**14_3_3 domain-containing protein (GLYMA_06G094400) in Glycine max**

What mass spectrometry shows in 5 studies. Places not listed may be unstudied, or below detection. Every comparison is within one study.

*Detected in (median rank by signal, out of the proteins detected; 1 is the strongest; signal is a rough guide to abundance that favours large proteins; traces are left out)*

* leaf [no. 560 of 1800 (3 studies, 390 to 960)]
* leaf (Glycine max with Tetranychus urticae) [no. 410 of 840 (1 study)]
* root [no. 1900 of 5500 (1 study)]
* radicle [no. 1600 of 3100 (1 study)]